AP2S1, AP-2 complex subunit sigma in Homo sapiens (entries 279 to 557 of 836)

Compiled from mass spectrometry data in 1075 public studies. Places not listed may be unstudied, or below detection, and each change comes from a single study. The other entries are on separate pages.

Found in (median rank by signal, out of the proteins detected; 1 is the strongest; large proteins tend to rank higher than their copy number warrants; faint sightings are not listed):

MelJuSo cells: rank 1700 of 5000 (2 studies, 1100 to 2200)
skin: rank 1400 of 3600 (8 studies, middle half 690 to 1700)
olfactory bulb: rank 1300 of 3000 (2 studies, 880 to 1700)
A2780 cells: rank 2000 of 7300 (3 studies, 1300 to 2200)
NCI-H1975 cells: rank 1700 of 5500 (2 studies, 1500 to 2000)
seminal vesicle: rank 1000 of 1800 (1 study)
AC16 cells: rank 1900 of 6500 (2 studies, 1600 to 2200)
dental pulp stem cells: rank 1600 of 4400 (1 study)
colorectal tumor: rank 1700 of 5100 (4 studies, 690 to 2800)
tear fluid: rank 1200 of 2400 (4 studies, 1000 to 1500)
IGROV1 cells: rank 1700 of 5200 (1 study)
Calu-3 cells (Homo sapiens with Severe acute respiratory syndrome coronavirus 2): rank 2000 of 7400 (4 studies, 1000 to 3300)
glioblastoma tumor: rank 1300 of 3100 (1 study)
prostate cancer cells: rank 2200 of 8400 (2 studies, 1600 to 2800)
HFFF-TERT fibroblasts: rank 2000 of 6900 (2 studies, 1300 to 2600)
urinary bladder: rank 1600 of 4600 (1 study)
blood neutrophils: rank 1500 of 3800 (7 studies, 740 to 2500)
293T cells (Homo sapiens with Severe acute respiratory syndrome coronavirus 2): rank 2100 of 7600 (1 study)
HSC-6 cells: rank 1400 of 3200 (1 study)
293T cells: rank 2100 of 7600 (1 study)
monocyte-derived dendritic cells: rank 1100 of 2100 (1 study)
epidermis of skin equivalent: rank 1500 of 3700 (1 study)
BT-549 cells: rank 1900 of 5900 (4 studies, 1200 to 4800)
SK-HEP-1 cells: rank 1500 of 3600 (1 study)
hTERT RPE-1 cells: rank 2200 of 7800 (2 studies, 1100 to 3300)
tumor pericytes: rank 1800 of 5600 (1 study)
LS174T cells: rank 1700 of 4700 (2 studies, 1400 to 2000)
HFFF-TERT fibroblasts (Homo sapiens with Vaccinia virus): rank 2100 of 6900 (2 studies, 1500 to 2600)
CHLA-266 cells: rank 1300 of 2700 (1 study)
iPSC-derived cardiac cells: rank 2100 of 6800 (1 study)
HEK293T cells: rank 1900 of 6000 (30 studies, middle half 1400 to 3000)
fibroblastic foci: rank 1100 of 2000 (2 studies, 610 to 1600)
HK-2 cells: rank 1700 of 4600 (2 studies, 1600 to 1800)
vertebra: rank 1900 of 5700 (1 study)
VCaP cells: rank 2000 of 6300 (2 studies, 1500 to 2500)
iPSC-derived cardioids: rank 1700 of 4600 (1 study)
skeletal muscle: rank 1500 of 3700 (4 studies, 1500 to 1900)
OKF6/TERT1 cells: rank 1600 of 4100 (1 study)
Huh7 cells (Homo sapiens with Severe acute respiratory syndrome coronavirus 2): rank 2200 of 7600 (1 study)
JHOC-5 cells: rank 2100 of 6900 (2 studies, 1900 to 2300)
SK-N-BE(2)-C cells: rank 1700 of 4700 (1 study)
H4 cells: rank 1800 of 5100 (1 study)
imBMEP-A cells: rank 1500 of 3500 (1 study)
mesangial cells: rank 2100 of 6800 (1 study)
bone marrow mesenchymal stem cells: rank 1600 of 4000 (3 studies, 700 to 1800)
KURAMOCHI cells: rank 1800 of 5100 (1 study)
craniopharyngioma: rank 1500 of 3600 (1 study)
premotor cortex: rank 1600 of 3700 (1 study)
Huh7 cells: rank 2200 of 7300 (10 studies, middle half 1500 to 3500)
myoblasts (Homo sapiens with Zika virus): rank 1500 of 3300 (1 study)
blood platelets: rank 1300 of 2600 (4 studies, 1000 to 1600)
HFFF-TERT fibroblasts (Homo sapiens with human cytomegalovirus): rank 1900 of 5800 (1 study)
glioblastoma stem cells: rank 1400 of 2900 (2 studies, 1300 to 1400)
COR-L24 cells: rank 2400 of 8500 (1 study)
LN-229 cells: rank 1400 of 2900 (1 study)
T47D cells: rank 1600 of 3800 (7 studies, 650 to 2400)
T-REx-293 cells: rank 2200 of 7100 (2 studies, 2000 to 2300)
myoblasts: rank 1300 of 2700 (2 studies, 1200 to 1500)
epidermal keratinocytes: rank 1500 of 3400 (2 studies, 1200 to 1800)
QH cells: rank 1500 of 3500 (1 study)
MDA-MB-231 cells: rank 1800 of 4800 (28 studies, middle half 1300 to 2100)
U2OS cells: rank 2000 of 5700 (14 studies, middle half 1300 to 2900)
left ventricle: rank 1900 of 5300 (4 studies, 1000 to 2500)
SW1710 cells: rank 1300 of 2500 (1 study)
breast cell lines: rank 1300 of 2300 (1 study)
decidua: rank 1100 of 1900 (1 study)
AML blasts: rank 2000 of 5800 (2 studies, 1200 to 2800)
monocytes: rank 1300 of 2600 (2 studies, 1200 to 1400)
SW1990 cells: rank 2200 of 7000 (1 study)
visceral adipose tissue: rank 1300 of 2400 (2 studies, 1200 to 1300)
THP-1 cells: rank 2000 of 5900 (12 studies, middle half 1400 to 3000)
HSMM-C3 cells: rank 1700 of 4100 (1 study)
pancreatic tumor: rank 2300 of 7600 (3 studies, 1700 to 2800)
BJ fibroblasts: rank 1300 of 2500 (1 study)
mobilized peripheral blood CD34+ cells: rank 2400 of 8300 (1 study)
right atrial appendage: rank 1700 of 3900 (1 study)
UM-UC-3 cells: rank 1700 of 4100 (2 studies, 1100 to 2300)
femoral artery: rank 1600 of 3600 (1 study)
HFFF2 cells: rank 2200 of 6700 (1 study)
HFFF-TERT fibroblasts (Homo sapiens with Human betaherpesvirus 5): rank 2200 of 7000 (2 studies, 1800 to 2600)
foreskin fibroblasts: rank 1900 of 5100 (2 studies)
LS1034 cells: rank 2400 of 7900 (1 study)
OCI-AML3 cells: rank 1800 of 4300 (3 studies, 1700 to 3000)
hepatocytes: rank 1700 of 4100 (7 studies, 1200 to 2200)
enteroids: rank 2100 of 6300 (1 study)
RPE1 cells: rank 1800 of 4600 (3 studies, 1700 to 2400)
exocrine pancreas parenchyma: rank 1300 of 2500 (1 study)
ovarian tumor: rank 2300 of 7300 (3 studies, 1100 to 3700)
SaOS-2 cells: rank 2200 of 7000 (1 study)
HBLAK cells: rank 1300 of 2400 (1 study)
HMC3 cells: rank 2400 of 8100 (2 studies, 1900 to 3000)
BJ-5ta cells: rank 2200 of 6400 (1 study)
Panc-1 cells: rank 2200 of 6600 (5 studies, 1200 to 3700)
HPNE cells: rank 1900 of 4900 (1 study)
TIG-3 cells: rank 2200 of 6700 (1 study)
PNT1A cells: rank 2000 of 5300 (1 study)
stem cell-derived cerebral organoids: rank 2000 of 5600 (1 study)
HCC1937 cells: rank 1700 of 4100 (1 study)
skeletal muscle myotubes: rank 1600 of 3400 (2 studies, 1100 to 2100)
DLD-1 cells: rank 1900 of 4600 (7 studies, 960 to 2200)
cytotrophoblast progenitor cells: rank 1500 of 2900 (1 study)
kidney organoids: rank 1700 of 3800 (2 studies, 1400 to 2100)
Hs 578T cells: rank 2100 of 5600 (2 studies, 1700 to 2500)
2-cell embryo: rank 2200 of 6100 (1 study)
nasal epithelium ALI culture: rank 1800 of 4300 (1 study)
A549 cells (Homo sapiens with Influenza A virus): rank 2400 of 7100 (4 studies, 1600 to 4600)
lung tumor: rank 2000 of 5100 (4 studies, 1500 to 3100)
WI-38 cells: rank 1400 of 2500 (1 study)
SH-SY5Y cells: rank 2400 of 7300 (12 studies, middle half 1600 to 3000)
LN-18 cells: rank 1300 of 2300 (1 study)
CD8+ T cells: rank 1400 of 2500 (2 studies, 1300 to 1600)
leukemic stem/progenitor cells: rank 2500 of 7800 (1 study)
dermal lymphatic endothelial cells: rank 1900 of 4600 (1 study)
adipocytes: rank 1700 of 3700 (2 studies, 1700 to 1800)
MDA-MB-468 cells: rank 2400 of 6700 (3 studies, 1900 to 2800)
colorectal cancer organoids: rank 2300 of 6300 (2 studies, 2100 to 2400)
MM.1S cells: rank 2200 of 5900 (7 studies, 1300 to 5700)
nasal epithelium ALI culture (Homo sapiens with Severe acute respiratory syndrome coronavirus 2): rank 1900 of 4300 (1 study)
peripheral blood leukemia cells: rank 2200 of 5600 (3 studies, 1900 to 2300)
Ewing sarcoma cells: rank 2500 of 7300 (1 study)
neutrophils: rank 1600 of 3100 (4 studies, 1000 to 1900)
A549-ACE2 cells (Homo sapiens with Severe acute respiratory syndrome-related coronavirus): rank 2200 of 5700 (1 study)
RMG-1 cells: rank 1500 of 2500 (1 study)
anus: rank 1500 of 2600 (1 study)
Capan-2 cells: rank 2100 of 4900 (1 study)
OE19 cells: rank 1700 of 3200 (1 study)
iPSC-derived cardiomyocytes: rank 2300 of 6000 (7 studies, 1200 to 4000)
podocytes: rank 1500 of 2700 (2 studies, 1500 to 1600)
RPTEC/TERT1 cells: rank 1700 of 3300 (2 studies, 1400 to 2000)
HepaRG cells: rank 1500 of 2400 (1 study)
iPSC-derived myoblasts: rank 2200 of 5700 (1 study)
fibroblasts (Homo sapiens with human cytomegalovirus): rank 2400 of 6600 (1 study)
B-ALL cells: rank 1300 of 1800 (1 study)
A375 cells: rank 2300 of 6000 (11 studies, middle half 1700 to 2400)
colon mucosa: rank 2100 of 4900 (1 study)
HFF-1 cells (Homo sapiens with Monkeypox virus): rank 1700 of 3000 (1 study)
KG-1a cells: rank 2300 of 6000 (1 study)
Mono-Mac-6 cells: rank 2300 of 6000 (1 study)
synovial fibroblasts: rank 2300 of 6000 (1 study)
OVSAHO cells: rank 2100 of 5000 (1 study)
iPSC-derived cardiomyocyte differentiation culture: rank 2000 of 4400 (1 study)
giant cell tumor of bone cells: rank 2500 of 7000 (1 study)
CD4+ CAR-T cells: rank 2200 of 5100 (1 study)
regulatory T cells: rank 1700 of 3100 (1 study)
bone marrow stromal stem cells: rank 1900 of 3700 (1 study)
pancreatic stellate cells: rank 2000 of 4200 (1 study)
GAMG cells: rank 2600 of 7000 (2 studies, 2500 to 2600)
SK-N-BE(2) cells: rank 2500 of 6600 (2 studies, 1500 to 3500)
diffuse intrinsic pontine glioma cells: rank 1800 of 3300 (1 study)
Burkitt lymphoma tumor: rank 2200 of 4900 (1 study)
stratum corneum: rank 1800 of 3500 (1 study)
myocardium: rank 1600 of 2800 (1 study)
BT40 cells: rank 2100 of 4600 (1 study)
LS180 cells: rank 3200 of 11000 (1 study)
NCI-H838 cells: rank 1700 of 3100 (1 study)
pancreatic tumor epithelium: rank 1800 of 3200 (1 study)
osteosarcoma cells: rank 2600 of 7100 (1 study)
C-28/I2 cells: rank 1900 of 3800 (1 study)
gastric cancer cell lines: rank 2700 of 7500 (1 study)
OCI cells: rank 1700 of 2900 (1 study)
metastatic pancreatic ductal adenocarcinoma tumor: rank 2600 of 7000 (1 study)
neural stem cells: rank 2900 of 8400 (2 studies, 2300 to 3500)
THP-1 macrophages (Homo sapiens with Vaccinia virus): rank 2700 of 7200 (1 study)
hepatocyte-like cells: rank 1800 of 3300 (1 study)
iPSC-derived astrocytes (Homo sapiens with JC polyomavirus): rank 2700 of 7600 (1 study)
HPAF-II cells: rank 2200 of 4900 (1 study)
embryonic stem cells: rank 2700 of 7200 (5 studies, 1900 to 5700)
WM239A cells: rank 2700 of 7200 (1 study)
H4 neuroglioma cells: rank 1900 of 3500 (1 study)
iPSC-derived neuronal cells: rank 2800 of 7600 (1 study)
SET-2 cells: rank 2500 of 5900 (1 study)
LNCaP cells: rank 2500 of 6300 (5 studies, 800 to 4200)
MOLM-13 cells: rank 2400 of 5800 (3 studies, 1600 to 2800)
conventional CD4+ T cells: rank 1700 of 3000 (1 study)
AsPC-1 cells: rank 2600 of 6700 (1 study)
MM6 cells: rank 2500 of 5900 (1 study)
OE33 cells: rank 2200 of 4600 (2 studies, 2100 to 2300)
TEX cells: rank 2600 of 6800 (1 study)
HEL92.1.7 cells: rank 2500 of 5800 (1 study)
memory T cells: rank 2400 of 5500 (1 study)
colon cancer cells: rank 2500 of 6100 (1 study)
CaOV3 cells: rank 2300 of 5000 (1 study)
LM3 cells: rank 2400 of 5300 (1 study)
low-density neutrophils: rank 1900 of 3200 (1 study)
HFFF2 cells (Homo sapiens with Human betaherpesvirus 5): rank 2700 of 6800 (1 study)
nasal mucosa: rank 2100 of 4000 (1 study)
peripheral blood AML blasts: rank 2400 of 5500 (1 study)
mesenchymal stem cells: rank 2300 of 4800 (4 studies, 470 to 3900)
22Rv1 cells: rank 2500 of 5600 (6 studies, 2100 to 2900)
HFE145 cells: rank 1600 of 2400 (1 study)
naive T cells: rank 2400 of 5400 (1 study)
patient-derived tumoroids: rank 2700 of 6600 (1 study)
glomerulus: rank 1800 of 2900 (2 studies, 1200 to 2400)
epithelium overlying fibroblastic foci: rank 1700 of 2500 (1 study)
iPS cells: rank 2200 of 4300 (3 studies, 2000 to 2500)
SK-MEL-28 cells: rank 2800 of 7000 (2 studies, 1700 to 3900)
pancreatic duct-like organoids: rank 2400 of 5200 (2 studies, 2000 to 2800)
3D bone model: rank 1900 of 3300 (1 study)
stem cell-derived cardiomyocyte aggregates: rank 2100 of 4000 (1 study)
peripheral blood mononuclear cells: rank 2600 of 6100 (4 studies, 1300 to 3400)
Huh-7 Lunet cells: rank 1700 of 2700 (1 study)
colon submucosa/wall: rank 1800 of 3000 (1 study)
pericytes: rank 2700 of 6500 (1 study)
A549-ACE2 cells: rank 2500 of 5700 (3 studies, 2200 to 2700)
HCT116 cells: rank 2600 of 6000 (23 studies, middle half 1900 to 3200)
CD4+CCR6+ T cells: rank 2400 of 5000 (1 study)
BT12 cells: rank 1600 of 2400 (1 study)
pluripotent stem cell-derived neurons: rank 2200 of 4100 (1 study)
adrenal medulla: rank 1700 of 2400 (1 study)
U-937 cells: rank 2600 of 5800 (5 studies, 2000 to 3500)
EOL-1 cells: rank 2600 of 5900 (1 study)
NB4 cells: rank 2600 of 6000 (1 study)
KM12L4a cells: rank 2600 of 5600 (1 study)
A375R cells: rank 2600 of 5600 (1 study)
C3A cells: rank 2000 of 3400 (1 study)
SK-BR-3 cells: rank 2300 of 4500 (2 studies, 2100 to 2500)
Caki-2 cells: rank 2000 of 3300 (1 study)
HGEK-16 gingival keratinocytes (Homo sapiens with Aggregatibacter actinomycetemcomitans): rank 2000 of 3300 (1 study)
LNCaP AI cells: rank 2800 of 6700 (1 study)
MO3.13 cells: rank 1900 of 3200 (1 study)
CD8+ T cell clones: rank 1800 of 2800 (1 study)
NCI-H660 cells: rank 3400 of 9500 (1 study)
UT-7 cells: rank 2700 of 5900 (1 study)
TT cells: rank 3100 of 8100 (1 study)
hepatocyte spheroids: rank 2000 of 3400 (2 studies, 1800 to 2200)
ML-2 cells: rank 2700 of 5800 (1 study)
HEK293A cells: rank 2300 of 4400 (1 study)
organotypic epidermis: rank 2900 of 6700 (1 study)
PEO1 cells: rank 2800 of 6300 (1 study)
OCI-AML2 cells: rank 2500 of 5200 (2 studies, 2000 to 3100)
A549-ACE2 cells (Homo sapiens with Severe acute respiratory syndrome coronavirus 2): rank 2700 of 5700 (3 studies, 2100 to 2900)
astrocytes (Homo sapiens with Human immunodeficiency virus 1 with Severe acute respiratory syndrome coronavirus 2): rank 2600 of 5600 (1 study)
hepatic progenitor cells: rank 2100 of 3400 (1 study)
A549-hACE2 cells: rank 2900 of 6700 (1 study)
A673 cells: rank 2700 of 5900 (2 studies, 2300 to 3100)
SD-1 cells: rank 2700 of 5700 (1 study)
A-498 cells: rank 2600 of 5300 (2 studies, 2200 to 3000)
A549-hACE2 cells (Homo sapiens with Severe acute respiratory syndrome coronavirus 2): rank 2900 of 6700 (1 study)
CD3+ T cells: rank 2000 of 3100 (1 study)
heart left ventricle: rank 2700 of 5600 (2 studies, 1900 to 3400)
cancer cell lines: rank 2900 of 6600 (1 study)
H1944 cells: rank 1900 of 2700 (1 study)
ES-2 cells: rank 2500 of 4800 (1 study)
KG-1 cells: rank 2800 of 6000 (1 study)
HGEK-16 gingival keratinocytes (Homo sapiens with Aggregatibacter aphrophilus with Aggregatibacter actinomycetemcomitans): rank 2100 of 3300 (1 study)
SK-N-SH cells: rank 2100 of 3300 (1 study)
NT2-D1 cells: rank 2500 of 4800 (1 study)
U1 cells (Homo sapiens with Human immunodeficiency virus 1): rank 2900 of 6400 (1 study)
K029A cells: rank 2900 of 6300 (1 study)
OCI-AML5 cells: rank 2800 of 5900 (1 study)
aortic valve: rank 2300 of 3800 (1 study)
iPSC-derived retinal pigment epithelium: rank 3200 of 7600 (1 study)
astrocytes (Homo sapiens with Severe acute respiratory syndrome coronavirus 2): rank 2800 of 5600 (1 study)
N/TERT-1 keratinocytes: rank 3100 of 6900 (1 study)
coronary artery smooth muscle cells: rank 2200 of 3600 (2 studies, 2000 to 2400)
143B cells: rank 2500 of 4500 (1 study)
cervical squamous cell carcinoma cells: rank 3000 of 6300 (1 study)
pancreatic neuroendocrine neoplasm: rank 3100 of 7000 (1 study)
muscle-tendon tissue: rank 2000 of 3000 (1 study)
RH36 cells: rank 2400 of 4300 (1 study)
differentiated neural progenitor cells: rank 2900 of 5900 (1 study)
SU.86.86 cells: rank 3300 of 7900 (1 study)
KGN cells: rank 2300 of 3800 (2 studies, 2200 to 2400)
DAOY cells: rank 2900 of 5900 (2 studies, 1100 to 4700)
LM2 cells: rank 3300 of 7400 (1 study)
adipose tissue mast cells: rank 2100 of 3000 (1 study)
kidney cortex: rank 3000 of 6200 (1 study)
honeycomb cyst airway: rank 2300 of 3500 (1 study)
neuroblastoma cells: rank 2400 of 3800 (1 study)
ECRF24 cells: rank 2200 of 3300 (1 study)
HGEK-16 gingival keratinocytes: rank 2100 of 3100 (1 study)
interventricular septum: rank 2800 of 5400 (1 study)
Kasumi-1 cells: rank 2600 of 4500 (3 studies, 2400 to 2800)
Ishikawa cells: rank 2800 of 5400 (2 studies, 2400 to 3300)
Caki-1 cells: rank 2200 of 3400 (1 study)
SUM159PT cells: rank 3000 of 6000 (4 studies, 780 to 4900)
LOUCY cells: rank 2300 of 3600 (1 study)
T2 cells: rank 2700 of 4700 (1 study)
RPMI-8226 cells: rank 3100 of 6200 (2 studies, 2700 to 3400)